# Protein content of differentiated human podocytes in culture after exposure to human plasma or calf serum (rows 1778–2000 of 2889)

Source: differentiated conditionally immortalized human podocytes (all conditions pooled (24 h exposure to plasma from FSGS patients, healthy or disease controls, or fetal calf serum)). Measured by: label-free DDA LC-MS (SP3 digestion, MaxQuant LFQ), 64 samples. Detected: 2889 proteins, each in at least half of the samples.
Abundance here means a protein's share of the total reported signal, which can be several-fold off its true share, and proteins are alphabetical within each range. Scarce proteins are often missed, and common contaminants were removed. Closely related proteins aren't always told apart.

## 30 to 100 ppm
Palmitoyl-protein thioesterase ABHD10, mitochondrial (ABHD10)
RAC-alpha serine/threonine-protein kinase (AKT1)
Amyloid-beta precursor protein (APP)
ADP-ribosylation factor GTPase-activating protein 3 (ARFGAP3)
Rho guanine nucleotide exchange factor 7 (ARHGEF7)
ADP-ribosylation factor-like protein 2 (ARL2)
ADP-ribosylation factor-like protein 8B (ARL8B)
Asparagine synthetase [glutamine-hydrolyzing] (ASNS)
V-type proton ATPase 116 kDa subunit a 1 (ATP6V0A1)
Ataxin-2 (ATXN2)
BAR/IMD domain-containing adapter protein 2-like 1 (BAIAP2L1)
Flavin reductase (NADPH) (BLVRB)
Carbonyl reductase [NADPH] 3 (CBR3)
Membrane cofactor protein (CD46)
CDP-diacylglycerol--inositol 3-phosphatidyltransferase (CDIPT)
Cyclin-dependent kinase 11B (CDK11B/CDK11A)
Cyclin-dependent kinase 4 (CDK4)
CUGBP Elav-like family member 1 (CELF1)
Centrosomal protein of 170 kDa (CEP170)
Coiled-coil-helix-coiled-coil-helix domain-containing protein 2 (CHCHD2/CHCHD2P9)
Charged multivesicular body protein 2a (CHMP2A)
CLIP-associating protein 2 (CLASP2)
Collagen alpha-1(IV) chain (COL4A1/COL4A5)
Cytochrome c oxidase subunit 7A2-like, mitochondrial (COX7A2L)
Tyrosine-protein kinase CSK (CSK)
Cystatin-C (CST3)
Beta-catenin-like protein 1 (CTNNBL1)
Growth-regulated alpha protein (CXCL1)
DNA damage-binding protein 2 (DDB2)
ATP-dependent RNA helicase DDX24 (DDX24)
ATP-dependent RNA helicase DDX39A (DDX39A)
Diacylglycerol kinase alpha (DGKA)
Disks large-associated protein 4 (DLGAP4)
Aspartyl aminopeptidase (DNPEP)
Dipeptidyl peptidase 9 (DPP9)
Probable rRNA-processing protein EBP2 (EBNA1BP2)
Endothelin-converting enzyme 1 (ECE1)
Enhancer of mRNA-decapping protein 4 (EDC4)
Zinc phosphodiesterase ELAC protein 2 (ELAC2)
Elongator complex protein 1 (ELP1)
ER membrane protein complex subunit 3 (EMC3)
Endoplasmic reticulum membrane protein complex subunit 7 (EMC7)
Exosome complex component 10 (EXOSC10)
Fibrillin-1 (FBN1)
Peptidyl-prolyl cis-trans isomerase FKBP5 (FKBP5)
Ferritin heavy chain (FTH1)
Far upstream element-binding protein 3 (FUBP3)
Large ribosomal subunit protein mL64 (GADD45GIP1)
Galactocerebrosidase (GALC)
N-acetylgalactosaminyltransferase 7 (GALNT7)
GDP-mannose 4,6 dehydratase (GMDS)
Guanine nucleotide-binding protein-like 1 (GNL1)
Guanine nucleotide-binding protein-like 3 (GNL3)
Golgin subfamily A member 4 (GOLGA4)
Golgi integral membrane protein 4 (GOLIM4)
Glutathione peroxidase 1 (GPX1)
Progranulin (GRN)
Glycogen [starch] synthase, muscle (GYS1)
3-hydroxyisobutyrate dehydrogenase, mitochondrial (HIBADH)
Protein jagunal homolog 1 (JAGN1)
Neural cell adhesion molecule L1 (L1CAM)
Laminin subunit beta-1 (LAMB1)
La-related protein 1 (LARP1)
LIM and calponin homology domains-containing protein 1 (LIMCH1)
U6 snRNA-associated Sm-like protein LSm6 (LSM6)
Mitogen-activated protein kinase 14 (MAPK14)
Methylcrotonoyl-CoA carboxylase beta chain, mitochondrial (MCCC2)
Melanotransferrin (MELTF)
Methylmalonyl-CoA mutase, mitochondrial (MMUT)
Large ribosomal subunit protein uL22m (MRPL22)
Large ribosomal subunit protein mL37 (MRPL37)
Large ribosomal subunit protein mL43 (MRPL43)
Large ribosomal subunit protein mL45 (MRPL45)
Large ribosomal subunit protein uL29m (MRPL47)
Large ribosomal subunit protein bL9m (MRPL9)
Small ribosomal subunit protein uS15m (MRPS15)
Small ribosomal subunit protein mS23 (MRPS23)
Small ribosomal subunit protein uS5m (MRPS5)
Small ribosomal subunit protein bS6m (MRPS6)
5-formyltetrahydrofolate cyclo-ligase (MTHFS)
Myelin expression factor 2 (MYEF2)
Nucleosome assembly protein 1-like 1 (NAP1L1)
Gamma-soluble NSF attachment protein (NAPG)
NADH dehydrogenase [ubiquinone] 1 alpha subcomplex subunit 13 (NDUFA13)
NADH dehydrogenase [ubiquinone] 1 alpha subcomplex assembly factor 2 (NDUFAF2)
NADH dehydrogenase [ubiquinone] 1 beta subcomplex subunit 4 (NDUFB4)
NADH dehydrogenase [ubiquinone] iron-sulfur protein 5 (NDUFS5)
Nuclear factor NF-kappa-B p105 subunit (NFKB1)
Nucleoside diphosphate kinase 3 (NME3)
Nucleolar and coiled-body phosphoprotein 1 (NOLC1)
NPEPL1
Nardilysin (NRDC)
5'-nucleotidase domain-containing protein 2 (NT5DC2)
Cancer-related nucleoside-triphosphatase (NTPCR)
Ubiquitin thioesterase otulin (OTULIN)
Protein kinase C and casein kinase substrate in neurons protein 3 (PACSIN3)
Lymphokine-activated killer T-cell-originated protein kinase (PBK)
Sister chromatid cohesion protein PDS5 homolog B (PDS5B)
Proline-, glutamic acid- and leucine-rich protein 1 (PELP1)
Putative phospholipase B-like 2 (PLBD2)
Phosphomevalonate kinase (PMVK)
GDP-fucose protein O-fucosyltransferase 1 (POFUT1)
Peptidyl-prolyl cis-trans isomerase-like 1 (PPIL1)
Serine/threonine-protein phosphatase 6 regulatory subunit 3 (PPP6R3)
Protein regulator of cytokinesis 1 (PRC1)
5'-AMP-activated protein kinase catalytic subunit alpha-1 (PRKAA1)
5'-AMP-activated protein kinase subunit gamma-1 (PRKAG1)
Phosphoribosyl pyrophosphate synthase-associated protein 2 (PRPSAP2)
Proteasome subunit beta type-2 (PSMB2)
Proteasome subunit beta type-6 (PSMB6)
Dihydropteridine reductase (QDPR)
Ras-related protein Rab-34 (RAB34)
Ras-related protein Rab-5B (RAB5B)
Rab-like protein 6 (RABL6)
Double-strand-break repair protein rad21 homolog (RAD21)
Splicing factor 45 (RBM17)
RNA-binding protein 39 (RBM39)
RNA-binding motif, single-stranded-interacting protein 1 (RBMS1)
Replication factor C subunit 1 (RFC1)
Chaperone Ric-8A (RIC8A)
Antiviral innate immune response receptor RIG-I (RIGI)
Ribonuclease inhibitor (RNH1)
mRNA cap guanine-N(7) methyltransferase (RNMT)
Reactive oxygen species modulator 1 (ROMO1)
Ribosomal protein S6 kinase alpha-1 (RPS6KA1)
U3 small nucleolar RNA-interacting protein 2 (RRP9)
RNA 3'-terminal phosphate cyclase (RTCA)
Phosphatidylinositol-3-phosphatase SAC1 (SACM1L)
Secretory carrier-associated membrane protein 1 (SCAMP1)
Secretory carrier-associated membrane protein 3 (SCAMP3)
Mitochondrial carnitine/acylcarnitine carrier protein (SLC25A20)
Adenosine 3'-phospho 5'-phosphosulfate transporter 1 (SLC35B2)
SWI/SNF-related matrix-associated actin-dependent regulator of chromatin subfamily A member 4 (SMARCA4)
Synaptosomal-associated protein 29 (SNAP29)
Sorting nexin-4 (SNX4)
Sorting nexin-9 (SNX9)
Vinexin (SORBS3)
Sperm-associated antigen 7 (SPAG7)
Serine palmitoyltransferase 1 (SPTLC1)
Serine palmitoyltransferase 2 (SPTLC2)
Signal recognition particle 19 kDa protein (SRP19)
Signal transducer and activator of transcription (STAT2)
Serine/threonine-protein kinase 10 (STK10)
Syntaxin-binding protein 1 (STXBP1)
SUN domain-containing protein 1 (SUN1)
SUZ RNA-binding domain-containing (SZRD1)
Transforming acidic coiled-coil-containing protein 3 (TACC3)
Tubulin-specific chaperone E (TBCE)
Transducin beta-like protein 2 (TBL2)
Transcription elongation regulator 1 (TCERG1)
V-type proton ATPase 116 kDa subunit a 3 (TCIRG1)
Transmembrane protein 201 (TMEM201)
Tensin-1 (TNS1)
E3 ubiquitin-protein ligase TRIM22 (TRIM22)
Pre-rRNA-processing protein TSR1 homolog (TSR1)
Thiosulfate sulfurtransferase (TST)
Ubiquitin-associated protein 2 (UBAP2)
Ubiquitin carboxyl-terminal hydrolase 10 (USP10)
Ubiquitin carboxyl-terminal hydrolase 7 (USP7)
Actin-binding protein WASF2 (WASF2)
WW domain-binding protein 11 (WBP11)
Serine/threonine-protein kinase WNK1 (WNK1)
Exportin-7 (XPO7)
Exportin-T (XPOT)
Synaptobrevin homolog YKT6 (YKT6)
Zinc finger CCCH domain-containing protein 15 (ZC3H15)

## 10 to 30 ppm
Alpha-1,3/1,6-mannosyltransferase ALG2 (ALG2)
Acidic leucine-rich nuclear phosphoprotein 32 family member A (ANP32A)
MICOS complex subunit MIC26 (APOO)
DCC-interacting protein 13-alpha (APPL1)
Armadillo repeat-containing X-linked protein 3 (ARMCX3)
Damage-control phosphatase ARMT1 (ARMT1)
Caspase-7 (CASP7)
Programmed cell death 1 ligand 1 (CD274)
Protein cholesin (CHLSN)
C-terminal-binding protein 1 (CTBP1)
CYFIP-related Rac1 interactor A (CYRIA)
CXXC motif containing zinc binding protein (CZIB)
Dynactin subunit 4 (DCTN4)
L-xylulose reductase (DCXR)
Enoyl-CoA delta isomerase 1, mitochondrial (ECI1)
Epidermal growth factor receptor kinase substrate 8 (EPS8)
FK506-binding protein 15 (FKBP15)
Formin-binding protein 1-like (FNBP1L)
Glutamate--cysteine ligase regulatory subunit (GCLM)
GDP-L-fucose synthase (GFUS)
Protein Hook homolog 3 (HOOK3)
Tyrosine-protein kinase JAK1 (JAK1)
Kynurenine--oxoglutarate transaminase 3 (KYAT3)
Protein LSM12 (LSM12)
MARCKS-related protein (MARCKSL1)
Microfibrillar-associated protein 1 (MFAP1)
Small ribosomal subunit protein mS34 (MRPS34)
Condensin complex subunit 3 (NCAPG)
NADH dehydrogenase [ubiquinone] 1 beta subcomplex subunit 7 (NDUFB7)
Adaptin ear-binding coat-associated protein 2 (NECAP2)
Serine/threonine-protein kinase Nek9 (NEK9)
Optineurin (OPTN)
Poly(A)-specific ribonuclease PARN (PARN)
Choline-phosphate cytidylyltransferase A (PCYT1A/PCYT1B)
Peptidyl-prolyl cis-trans isomerase D (PPID)
Protein PRRC1 (PRRC1)
Proteasome subunit beta type-10 (PSMB10)
26S proteasome non-ATPase regulatory subunit 14 (PSMD14)
26S proteasome non-ATPase regulatory subunit 5 (PSMD5)
Proteasome assembly chaperone 1 (PSMG1)
Phosphoserine phosphatase (PSPH)
Receptor-interacting serine/threonine-protein kinase 1 (RIPK1)
Serine--tRNA ligase, mitochondrial (SARS2)
Survival of motor neuron-related-splicing factor 30 (SMNDC1)
Syntaxin-binding protein 3 (STXBP3)
Small ubiquitin-related modifier 5 (SUMO1P1/SUMO1)
Sigma intracellular receptor 2 (TMEM97)
Tropomodulin-3 (TMOD3)
CCA tRNA nucleotidyltransferase 1, mitochondrial (TRNT1)
Translin-associated protein X (TSNAX)
Dolichyl-diphosphooligosaccharide--protein glycosyltransferase subunit TUSC3 (TUSC3)
Ubiquitin-conjugating enzyme E2 K (UBE2K)
Cytochrome b-c1 complex subunit 1, mitochondrial (UQCRC1)
Vesicle-associated membrane protein 7 (VAMP7)
WD repeat and HMG-box DNA-binding protein 1 (WDHD1)
WD repeat-containing protein 11 (WDR11)
ATP-dependent zinc metalloprotease YME1L1 (YME1L1)